== Zea mays LOC100272835 (DEAD-box ATP-dependent RNA helicase 8) ==

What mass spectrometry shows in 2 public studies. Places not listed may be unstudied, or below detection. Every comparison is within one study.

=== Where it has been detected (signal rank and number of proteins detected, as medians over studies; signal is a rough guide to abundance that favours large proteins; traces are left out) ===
- root	rank 3500 of 5200 (1 study)

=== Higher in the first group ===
- leaves of popcorn maize seedlings of the osmotic-tolerant inbred line 1824-2; PEG osmotic stress vs control in tolerant line: quantified only in Tolerant PEG (n=3)
- leaves of popcorn maize seedlings of the osmotic-sensitive inbred line 1877-3; PEG osmotic stress vs control in sensitive line: 1.8x (n=3)